# ppc (Phosphoenolpyruvate carboxylase) in Klebsiella pneumoniae [B5XZ20]

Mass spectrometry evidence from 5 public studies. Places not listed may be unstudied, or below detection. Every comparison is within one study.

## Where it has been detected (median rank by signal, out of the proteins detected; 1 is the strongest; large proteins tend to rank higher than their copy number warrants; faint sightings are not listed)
  cultured cells  rank 530 of 1700 (5 studies, 44 to 860)

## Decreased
  Klebsiella pneumoniae strain 03-311-0071 bacterial cultures | human serum vs RPMI 1640 medium (2 h) | 1.8x (n=6)
  Klebsiella pneumoniae strain AJ055 bacterial cultures | human serum vs RPMI 1640 medium (2 h) | 1.7x (n=6)